Saccharomyces cerevisiae SLD2 DNA replication regulator SLD2 [P34252]

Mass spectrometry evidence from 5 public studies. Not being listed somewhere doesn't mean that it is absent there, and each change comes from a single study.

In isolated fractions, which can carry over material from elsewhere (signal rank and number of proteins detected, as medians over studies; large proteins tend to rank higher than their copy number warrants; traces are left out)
- cultured cells, chromatin [rank 1200 of 4600 (1 study)]

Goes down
- 2 h glycerol at 37°C vs glucose, wild type, in Saccharomyces cerevisiae BY4741 cells: 2.5-fold (n=4)

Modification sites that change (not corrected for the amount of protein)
- S100 phosphorylation (P34252): nocodazole mitotic arrest (90 min) vs early S-phase (30 min) after release from G1, in W303 Saccharomyces cerevisiae cells synchronized in G1 with alpha factor and released: 2.5-fold lower (n=3)
- S124 phosphorylation (P34252): nitrogen starvation vs exponential growth, wild type, in Saccharomyces cerevisiae wild-type cells grown in synthetic dextrose complete medium: 1.7-fold lower (n=6)
- S127 phosphorylation (P34252): nitrogen starvation vs exponential growth, wild type, in Saccharomyces cerevisiae wild-type cells grown in synthetic dextrose complete medium: 1.8-fold lower (n=6)
- S128 phosphorylation (P34252): nitrogen starvation vs exponential growth, wild type, in Saccharomyces cerevisiae wild-type cells grown in synthetic dextrose complete medium: 2.7-fold lower (n=6)
- S150 phosphorylation (P34252): rapamycin for 1 h vs untreated, in npr1 deletion cells, in Saccharomyces cerevisiae cells grown in synthetic dextrose complete medium: 1.7-fold lower (n=3)
- S150 phosphorylation (P34252): nitrogen starvation vs exponential growth, wild type, in Saccharomyces cerevisiae wild-type cells grown in synthetic dextrose complete medium: 2-fold lower (n=6)
- S151 phosphorylation (P34252): rapamycin for 1 h vs untreated, in npr1 deletion cells, in Saccharomyces cerevisiae cells grown in synthetic dextrose complete medium: 1.6-fold lower (n=3)
- S151 phosphorylation (P34252): nitrogen starvation vs exponential growth, wild type, in Saccharomyces cerevisiae wild-type cells grown in synthetic dextrose complete medium: 2-fold lower (n=6)
- S3 phosphorylation (P34252): rapamycin for 1 h vs untreated, in npr1 deletion cells, in Saccharomyces cerevisiae cells grown in synthetic dextrose complete medium: 1.7-fold lower (n=3)
- S3 phosphorylation (P34252): nitrogen starvation vs exponential growth, wild type, in Saccharomyces cerevisiae wild-type cells grown in synthetic dextrose complete medium: 3.3-fold lower (n=6)
- T84 phosphorylation (P34252): nocodazole mitotic arrest (90 min) vs early S-phase (30 min) after release from G1, in W303 Saccharomyces cerevisiae cells synchronized in G1 with alpha factor and released: 1.8-fold lower (n=3)